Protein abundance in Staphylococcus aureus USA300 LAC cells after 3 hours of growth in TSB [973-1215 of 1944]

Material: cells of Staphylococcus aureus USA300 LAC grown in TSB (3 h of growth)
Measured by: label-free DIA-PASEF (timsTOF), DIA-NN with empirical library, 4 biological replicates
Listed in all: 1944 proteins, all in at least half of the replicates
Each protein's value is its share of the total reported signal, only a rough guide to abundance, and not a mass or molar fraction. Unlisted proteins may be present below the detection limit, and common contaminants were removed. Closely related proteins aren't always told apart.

SAUSA300_0706 Carnitine transport ATP-binding protein OpuCA [A0A0H2XET0]: 150 ppm
SAUSA300_1906 DUF4097 domain-containing protein [A0A0H2XF63]: 150 ppm
SAUSA300_2005 tRNA threonylcarbamoyladenosine biosynthesis protein TsaE [A0A0H2XH58]: 150 ppm
sdrE Serine-aspartate repeat-containing protein E [Q2FJ77]: 150 ppm
prmA Ribosomal protein L11 methyltransferase [Q2FGE5]: 140 ppm
SAUSA300_0631 Putative nucleoside transporter [A0A0H2XES0]: 140 ppm
rbsK Ribokinase [A0A0H2XI12]: 140 ppm
SAUSA300_2138 Siderophore biosynthesis protein [A0A0H2XFQ5]: 140 ppm
SAUSA300_0658 Transcriptional regulator, LysR family [A0A0H2XI88]: 140 ppm
SAUSA300_0771 Acetyltransferase, GNAT family [A0A0H2XHJ1]: 140 ppm
SAUSA300_0732 YigZ family protein [A0A0H2XGV6]: 140 ppm
rpmG2 Large ribosomal subunit protein bL33B [Q2FGH2]: 140 ppm
rumA RNA methyltransferase, TrmA family [A0A0H2XEB5]: 140 ppm
SAUSA300_1254 Putative membrane protein [A0A0H2XFZ5]: 140 ppm
SAUSA300_0767 Uncharacterized protein [A0A0H2XFY7]: 140 ppm
fapR Transcription factor FapR [A0A0H2XGC4]: 140 ppm
SAUSA300_0200 Peptide ABC transporter, ATP-binding protein [A0A0H2XI71]: 140 ppm
SAUSA300_0832 DUF86 domain-containing protein [A0A0H2XE12]: 140 ppm
SAUSA300_2631 Putative N-acetyltransferase [A0A0H2XIG4]: 140 ppm
recD2 ATP-dependent RecD2 DNA helicase [A0A0H2XGK3]: 140 ppm
potD Spermidine/putrescine ABC transporter, spermidine/putrescine-binding protein [A0A0H2XGL3]: 140 ppm
SAUSA300_0943 Acetyltransferase, GNAT family family [A0A0H2XJX3]: 140 ppm
SAUSA300_2563 Putative transcriptional regulator [A0A0H2XID1]: 140 ppm
SAUSA300_1174 DUF3388 domain-containing protein [A0A0H2XHV6]: 140 ppm
oppC Oligopeptide ABC transporter, permease protein [A0A0H2XEU4]: 140 ppm
rpe Ribulose-phosphate 3-epimerase [A0A0H2XGU0]: 140 ppm
dapA 4-hydroxy-tetrahydrodipicolinate synthase [Q2FH43]: 140 ppm
SAUSA300_0702 Urea amidolyase-related protein [A0A0H2XHY6]: 140 ppm
trmD tRNA (guanine-N(1)-)-methyltransferase [Q2FHJ8]: 140 ppm
SAUSA300_0592 Uncharacterized protein [A0A0H2XE39]: 130 ppm
SAUSA300_1003 Uncharacterized protein [A0A0H2XJD9]: 130 ppm
SAUSA300_1449 MutT/nudix family protein [A0A0H2XHE8]: 130 ppm
SAUSA300_2086 Uncharacterized protein [A0A0H2XHY5]: 130 ppm
ung Uracil-DNA glycosylase [Q2FJ62]: 130 ppm
SAUSA300_2592 DoxX family protein [A0A0H2XJ20]: 130 ppm
graS Sensor protein kinase GraS [Q2FIX9]: 130 ppm
whiA Probable cell division protein WhiA [Q2FIM6]: 130 ppm
SAUSA300_1848 Nucleoside triphosphate/diphosphate phosphatase [Q2FFM8]: 130 ppm
alsS Alpha-acetolactate synthase [A0A0H2XHS9]: 130 ppm
rnc Ribonuclease 3 [Q2FHK5]: 130 ppm
SAUSA300_0436 ABC transporter, permease protein [A0A0H2XHC9]: 130 ppm
ear Ear protein [A0A0H2XJB4]: 130 ppm
SAUSA300_2156 Lactose phosphotransferase system repressor [A0A0H2XG91]: 130 ppm
recF DNA replication and repair protein RecF [Q2FKQ2]: 130 ppm
isdI Heme oxygenase (staphylobilin-producing) 2 [Q2FK96]: 130 ppm
SAUSA300_0907 GTP diphosphokinase [A0A0H2XGF7]: 130 ppm
manA Mannose-6-phosphate isomerase [A0A0H2XE87]: 130 ppm
speG Spermidine N(1)-acetyltransferase [A0A0H2XGJ0]: 130 ppm
nnrD ADP-dependent (S)-NAD(P)H-hydrate dehydratase [A0A0H2XDS1]: 130 ppm
miaA tRNA dimethylallyltransferase [Q2FHD6]: 130 ppm
SAUSA300_1556 Putative GTP-binding protein [A0A0H2XFA5]: 130 ppm
SAUSA300_0748 Nucleotide-binding protein SAUSA300_0748 [Q2FIM8]: 130 ppm
sbcC Nuclease SbcCD subunit C [Q2FH88]: 130 ppm
rpmI Large ribosomal subunit protein bL35 [Q2FG57]: 130 ppm
topB DNA topoisomerase 3 [Q2FEN5]: 130 ppm
SAUSA300_1474 Uncharacterized protein [A0A0H2XIH4]: 130 ppm
SAUSA300_1557 Hydrolase, HAD-superfamily, subfamily IIIA [A0A0H2XJC7]: 130 ppm
SAUSA300_1740 DUF4352 domain-containing protein [A0A0H2XGK8]: 130 ppm
budA Alpha-acetolactate decarboxylase [A0A0H2XGE8]: 130 ppm
rocA 1-pyrroline-5-carboxylate dehydrogenase [Q2FDV3]: 130 ppm
SAUSA300_2319 Ferredoxin--NADP reductase [Q2FEC4]: 130 ppm
mutL DNA mismatch repair protein MutL [Q2FHE2]: 120 ppm
SAUSA300_2215 Glyoxalase-like domain-containing protein [A0A0H2XFQ9]: 120 ppm
mnhD1 Na(+)/H(+) antiporter subunit D1 [Q2FIC6]: 120 ppm
SAUSA300_0882 YbhB/YbcL family Raf kinase inhibitor-like protein [A0A0H2XK62]: 120 ppm
ansA asparaginase [A0A0H2XID0]: 120 ppm
SAUSA300_1301 Uncharacterized protein [A0A0H2XEZ0]: 120 ppm
SAUSA300_0046 Uncharacterized protein [A0A0H2XF21]: 120 ppm
SAUSA300_0172 Uncharacterized protein [A0A0H2XGJ8]: 120 ppm
SAUSA300_1543 Heme chaperone HemW [A0A0H2XGP4]: 120 ppm
SAUSA300_1455 Transcriptional regulator, AraC family [A0A0H2XJB0]: 120 ppm
SAUSA300_1898 Rhamnogalacturonase A/B/Epimerase-like pectate lyase domain-containing protein [A0A0H2XFB5]: 120 ppm
SAUSA300_1344 Putative DNA replication protein DnaD [A0A0H2XFM1]: 120 ppm
SAUSA300_0406 Putative restriction/modification system specificity protein [A0A0H2XDI6]: 120 ppm
cvfC Conserved virulence factor C [Q2FH09]: 120 ppm
SAUSA300_2168 AAA+ ATPase domain-containing protein [A0A0H2XIL9]: 120 ppm
SAUSA300_1194 Hydrolase, alpha/beta hydrolase fold family [A0A0H2XHD0]: 120 ppm
SAUSA300_2261 HTH deoR-type domain-containing protein [A0A0H2XI51]: 120 ppm
SAUSA300_1706 Radical SAM core domain-containing protein [A0A0H2XJI3]: 120 ppm
SAUSA300_1350 NTP pyrophosphohydrolase MazG-like domain-containing protein [A0A0H2XE84]: 120 ppm
SAUSA300_2146 Zinc-type alcohol dehydrogenase-like protein [A0A0H2XEE2]: 120 ppm
fruB Tagatose-6-phosphate kinase [A0A0H2XHH7]: 120 ppm
lexA LexA repressor [Q2FH94]: 120 ppm
SAUSA300_0230 Putative membrane protein [A0A0H2XIH0]: 120 ppm
SAUSA300_1997 UPF0033 domain-containing protein [A0A0H2XHK7]: 120 ppm
SAUSA300_2332 Heat shock protein [A0A0H2XH81]: 120 ppm
SAUSA300_0027 Uncharacterized protein [A0A0H2XHW3]: 120 ppm
cdd Cytidine deaminase [A0A0H2XFN0]: 120 ppm
SAUSA300_0617 Na+/H+ antiporter [A0A0H2XKF9]: 120 ppm
dinB DNA polymerase IV [A0A0H2XIA3]: 120 ppm
trmB tRNA (guanine-N(7)-)-methyltransferase [Q2FFZ0]: 120 ppm
SAUSA300_0440 MutT/nudix family protein [A0A0H2XIF0]: 120 ppm
SAUSA300_2404 Glutamate synthase domain-containing protein [A0A0H2XHG7]: 120 ppm
pnbA Carboxylic ester hydrolase [A0A0H2XHF0]: 120 ppm
arsR Transcriptional repressor, ArsR family [A0A0H2XG84]: 120 ppm
SAUSA300_0549 Glycosyl transferase, group 1 family protein [A0A0H2XI10]: 120 ppm
tcaR Transcriptional regulator TcaR [A0A0H2XDW4]: 120 ppm
dinG 3'-5' exonuclease DinG [Q2FGY5]: 110 ppm
SAUSA300_0485 Cell-division initiation protein [A0A0H2XFQ2]: 110 ppm
SAUSA300_1349 Glycosyl transferase, group 1 family protein [A0A0H2XIE0]: 110 ppm
SAUSA300_0978 ABC transporter, ATP-binding protein [A0A0H2XIJ9]: 110 ppm
SAUSA300_0136 Cell wall surface anchor family protein [A0A0H2XG47]: 110 ppm
SAUSA300_1965 Conserved hypothetical phage protein [A0A0H2XJK3]: 110 ppm
SAUSA300_2385 Putative membrane protein [A0A0H2XDX7]: 110 ppm
pbp4 Penicillin-binding protein 4 [A0A0H2XG19]: 110 ppm
galM Aldose 1-epimerase [A0A0H2XJ40]: 110 ppm
SAUSA300_1100 PhnB-like domain-containing protein [A0A0H2XGD0]: 110 ppm
SAUSA300_0451 Acetyltransferase, GNAT family [A0A0H2XJT5]: 110 ppm
SAUSA300_0704 ABC transporter, ATP-binding protein [A0A0H2XIP2]: 110 ppm
SAUSA300_1516 ABC transporter, ATP-binding protein [A0A0H2XGM6]: 110 ppm
hutH Histidine ammonia-lyase [Q2FKP8]: 110 ppm
SAUSA300_2001 DNA mismatch repair protein-like protein [A0A0H2XER5]: 110 ppm
SAUSA300_0137 Transcriptional regulator, GntR family [A0A0H2XK05]: 110 ppm
SAUSA300_2045 HD domain protein [A0A0H2XH61]: 110 ppm
SAUSA300_2593 Flavin reductase like domain-containing protein [A0A0H2XEM0]: 110 ppm
SAUSA300_1042 DNA polymerase beta [A0A0H2XK06]: 110 ppm
SAUSA300_0925 5' nucleotidase family protein [A0A0H2XHT6]: 110 ppm
SAUSA300_0749 Gluconeogenesis factor [A0A0H2XK03]: 110 ppm
murQ N-acetylmuramic acid 6-phosphate etherase [Q2FK71]: 110 ppm
SAUSA300_1798 DNA-binding response regulator [A0A0H2XHP5]: 110 ppm
recX Regulatory protein RecX [Q2FFM2]: 110 ppm
SAUSA300_2271 Phosphosugar-binding transcriptional regulator [A0A0H2XII0]: 110 ppm
pckA Phosphoenolpyruvate carboxykinase (ATP) [Q2FFV5]: 110 ppm
SAUSA300_2290 Putative 3-methyladenine DNA glycosylase [Q2FEF3]: 110 ppm
psmA4 Phenol-soluble modulin alpha 4 peptide [P0C817]: 110 ppm
scpA Segregation and condensation protein A [Q2FGN7]: 110 ppm
SAUSA300_0689 Glycosyl transferase, group 2 family protein [A0A0H2XEV7]: 110 ppm
sbi Immunoglobulin-binding protein Sbi [Q2FE79]: 110 ppm
SAUSA300_0181 Putative long chain fatty acid-CoA ligase VraA [A0A0H2XH05]: 110 ppm
hemD Uroporphyrinogen-III synthase [A0A0H2XG56]: 110 ppm
SAUSA300_2159 Aldo/keto reductase family protein [A0A0H2XFJ6]: 110 ppm
moaE Molybdopterin synthase catalytic subunit [A0A0H2XJJ5]: 110 ppm
SAUSA300_0576 Putative Pyridine nucleotide-disulphide oxidoreductase [A0A0H2XJ58]: 110 ppm
SAUSA300_0647 Putative hemin import ATP-binding protein HrtA [A0A0H2XIN0]: 110 ppm
nreC Oxygen regulatory protein NreC [Q2FEA6]: 110 ppm
SAUSA300_1580 Bacterial luciferase family protein [A0A0H2XF54]: 110 ppm
SAUSA300_0579 Uncharacterized protein [A0A0H2XH53]: 110 ppm
SAUSA300_0198 Sce7725 family protein [A0A0H2XFU2]: 110 ppm
SAUSA300_0394 FAD/NAD(P)-binding Rossmann fold Superfamily [A0A0H2XHY2]: 100 ppm
SAUSA300_2273 Na+/H+ antiporter family protein [A0A0H2XHM4]: 100 ppm
SAUSA300_0179 Formate dehydrogenase [A0A0H2XFP0]: 100 ppm
SAUSA300_2417 Putative transporter [A0A0H2XI65]: 100 ppm
SAUSA300_1312 Acetyltransferase, GNAT family [A0A0H2XFM8]: 100 ppm
panD Aspartate 1-decarboxylase [Q2FDR2]: 100 ppm
SAUSA300_1785 Putative ABC transporter protein EcsB [A0A0H2XFZ7]: 100 ppm
SAUSA300_0643 Acetyltransferase, GNAT family [A0A0H2XJQ4]: 100 ppm
ispE Putative 4-diphosphocytidyl-2-C-methyl-D-erythritol kinase [Q2FJE7]: 100 ppm
ugtP Processive diacylglycerol beta-glucosyltransferase [Q2FI60]: 100 ppm
hsdS Type I restriction-modification enzyme, S subunit [A0A0H2XIK8]: 100 ppm
SAUSA300_1208 Uncharacterized protein [A0A0H2XGR3]: 100 ppm
SAUSA300_0089 tRNA-dihydrouridine synthase [A0A0H2XGZ4]: 100 ppm
SAUSA300_1843 D-isomer specific 2-hydroxyacid dehydrogenase family protein [A0A0H2XG78]: 100 ppm
truA tRNA pseudouridine synthase A [Q2FES0]: 100 ppm
SAUSA300_2352 Toxin YoeB [A0A0H2XJ67]: 100 ppm
gltT Proton/sodium-glutamate symport protein [A0A0H2XIQ3]: 100 ppm
SAUSA300_2031 YdbS-like PH domain-containing protein [A0A0H2XIF8]: 100 ppm
SAUSA300_0644 NAD-dependent epimerase/dehydratase domain-containing protein [A0A0H2XH73]: 100 ppm
aldA Putative aldehyde dehydrogenase AldA [Q2FK94]: 100 ppm
SAUSA300_0883 Putative surface protein [A0A0H2XIW0]: 100 ppm
SAUSA300_2316 Acetyltransferase, GNAT family [A0A0H2XGV3]: 100 ppm
SAUSA300_0421 Cytosolic protein [A0A0H2XHM9]: 100 ppm
SAUSA300_0711 Putative lipid kinase SAUSA300_0711 [Q2FIR4]: 100 ppm
SAUSA300_0462 Uncharacterized protein [A0A0H2XEM8]: 99 ppm
argG Argininosuccinate synthase [Q2FIB4]: 99 ppm
SAUSA300_0105 Peptidase, M20/M25/M40 family [A0A0H2XH30]: 99 ppm
SAUSA300_1509 Peptidase, rhomboid family [A0A0H2XHE1]: 99 ppm
ribBA Riboflavin biosynthesis protein RibBA [A0A0H2XH77]: 99 ppm
SAUSA300_2585 Accessory secretory protein Asp3 [A0A0H2XGE2]: 98 ppm
SAUSA300_0830 DUF1027 domain-containing protein [A0A0H2XGQ7]: 98 ppm
lysP Lysine-specific permease [A0A0H2XJI8]: 98 ppm
SAUSA300_1651 CBS domain protein [A0A0H2XHN7]: 97 ppm
brnQ Branched-chain amino acid transport system carrier protein [A0A0H2XHJ7]: 97 ppm
gltB Glutamate synthase, large subunit [A0A0H2XEH4]: 97 ppm
hisC Histidinol-phosphate aminotransferase [Q2FIR7]: 96 ppm
ybaK Cys-tRNA(Pro)/Cys-tRNA(Cys) deacylase [A0A0H2XIY2]: 96 ppm
ptpB Low molecular weight protein-tyrosine-phosphatase PtpB [Q2FF13]: 96 ppm
SAUSA300_2446 RelA/SpoT domain-containing protein [A0A0H2XFH6]: 96 ppm
SAUSA300_0384 Uncharacterized protein [A0A0H2XEY5]: 95 ppm
SAUSA300_2070 Threonylcarbamoyl-AMP synthase [A0A0H2XJW1]: 94 ppm
SAUSA300_2133 Transporter gate domain protein [A0A0H2XFJ7]: 94 ppm
SAUSA300_0636 Dihydroxyacetone kinase, DhaK subunit [A0A0H2XGF3]: 94 ppm
rnz Ribonuclease Z [Q2FGM9]: 94 ppm
ruvA Holliday junction branch migration complex subunit RuvA [Q2FG85]: 94 ppm
SAUSA300_1913 ABC transporter, ATP-binding protein [A0A0H2XJV3]: 94 ppm
SAUSA300_1599 UPF0735 ACT domain-containing protein SAUSA300_1599 [Q2FG84]: 94 ppm
comK Competence transcription factor [A0A0H2XJ42]: 93 ppm
SAUSA300_0677 Putative deoxyribodipyrimidine photolyase [A0A0H2XJF9]: 93 ppm
nirD Nitrite reductase [NAD(P)H], small subunit [A0A0H2XI54]: 93 ppm
SAUSA300_0733 DegV family protein [A0A0H2XED7]: 92 ppm
glnR Glutamine synthetase repressor [A0A0H2XEP9]: 92 ppm
SAUSA300_0639 Uncharacterized protein [A0A0H2XIM3]: 92 ppm
SAUSA300_0321 BD-FAE-like domain-containing protein [A0A0H2XFI2]: 92 ppm
SAUSA300_1560 Uncharacterized protein [A0A0H2XIM6]: 92 ppm
ruvB Holliday junction branch migration complex subunit RuvB [Q2FG86]: 91 ppm
sodM Superoxide dismutase [Mn/Fe] 2 [Q2FKC6]: 91 ppm
SAUSA300_0463 Initiation-control protein YabA [A0A0H2XF94]: 91 ppm
menD 2-succinyl-5-enolpyruvyl-6-hydroxy-3-cyclohexene-1-carboxylate synthase [Q2FI34]: 90 ppm
dnaG DNA primase [A0A0H2XHU2]: 90 ppm
SAUSA300_2140 D-ornithine--citrate ligase SfnaD [A0A0H2XFX5]: 90 ppm
SAUSA300_2252 DUF4870 domain-containing protein [A0A0H2XH78]: 90 ppm
SAUSA300_0600 Hydrolase, haloacid dehalogenase-like family [A0A0H2XI27]: 90 ppm
SAUSA300_2234 Inosine-uridine preferring nucleoside hydrolase [A0A0H2XI41]: 90 ppm
SAUSA300_1807 Amino acid ABC transporter, ATP-binding protein [A0A0H2XIC1]: 90 ppm
gltC LysR family regulatory protein [A0A0H2XGH0]: 89 ppm
SAUSA300_0905 Putative adenylate cyclase [A0A0H2XGC0]: 88 ppm
scpB Segregation and condensation protein B [Q2FGN8]: 88 ppm
SAUSA300_0320 triacylglycerol lipase [A0A0H2XI72]: 88 ppm
SAUSA300_0795 Putative thioredoxin [A0A0H2XJP4]: 88 ppm
SAUSA300_pUSA010001 Replication protein [A0A0H2XJ78]: 88 ppm
SAUSA300_0665 Acetyltransferase, GNAT family [A0A0H2XHS4]: 88 ppm
SAUSA300_1326 Putative cell wall enzyme EbsB [A0A0H2XHF9]: 88 ppm
dabA Probable inorganic carbon transporter subunit DabA [Q2FJI9]: 87 ppm
xseA Exodeoxyribonuclease 7 large subunit [Q2FGL0]: 87 ppm
trmR tRNA 5-hydroxyuridine methyltransferase [A0A0H2XGR5]: 87 ppm
SAUSA300_1853 Uncharacterized protein [A0A0H2XGJ5]: 87 ppm
SAUSA300_2587 Accessory secretory protein Asp1 [A0A0H2XK29]: 87 ppm
SAUSA300_1058 Alpha-hemolysin [A0A0H2XEW5]: 87 ppm
xerC Tyrosine recombinase XerC [Q2FHI6]: 87 ppm
copZ Copper chaperone CopZ [Q2FDU9]: 87 ppm
queE 7-carboxy-7-deazaguanine synthase [A0A0H2XIN6]: 87 ppm
SAUSA300_0840 Disulfide oxidoreductase [A0A0H2XGP2]: 86 ppm
SAUSA300_0012 Putative homoserine O-acetyltransferase [A0A0H2XFU8]: 86 ppm
SAUSA300_2169 Uncharacterized protein [A0A0H2XF36]: 86 ppm
SAUSA300_1631 Replication initiation and membrane attachment protein [A0A0H2XDZ9]: 86 ppm
SAUSA300_0941 Putative ferrichrome ABC transporter [A0A0H2XJ25]: 86 ppm
SAUSA300_2068 UPF0340 protein SAUSA300_2068 [Q2FF14]: 85 ppm
SAUSA300_1051 Phosphoesterase [A0A0H2XFL3]: 85 ppm
psmA1 Phenol-soluble modulin alpha 1 peptide [P0C7Y0]: 85 ppm
SAUSA300_1662 Aminotransferase, class V [A0A0H2XGZ7]: 85 ppm
SAUSA300_1519 GTP cyclohydrolase 1 type 2 homolog [A0A0H2XFY8]: 84 ppm
SAUSA300_1129 UPF0122 protein SAUSA300_1129 [Q2FHK2]: 84 ppm
SAUSA300_1850 Metal-dependent hydrolase [A0A0H2XG67]: 84 ppm
vraS Sensor protein VraS [A0A0H2XJC3]: 84 ppm
SAUSA300_2401 Endoribonuclease YoeB [A0A0H2XJD8]: 84 ppm
SAUSA300_1867 Cell wall-active antibiotics response LiaF-like C-terminal domain-containing protein [A0A0H2XHE4]: 83 ppm
queC 7-cyano-7-deazaguanine synthase [Q2FIS8]: 83 ppm
SAUSA300_0439 Uncharacterized protein [A0A0H2XEB3]: 82 ppm
SAUSA300_1161 Ribosomal protein L7Ae [A0A0H2XE67]: 82 ppm
SAUSA300_0100 Uncharacterized lipoprotein SAUSA300_0100 [Q2FKG1]: 82 ppm
folB 7,8-dihydroneopterin aldolase [A0A0H2XEF4]: 82 ppm
SAUSA300_0328 lipoate--protein ligase [A0A0H2XIN3]: 82 ppm
crtP 4,4'-diaponeurosporene oxygenase [Q2FDU3]: 81 ppm
addA ATP-dependent helicase/nuclease subunit A [Q2FIA8]: 81 ppm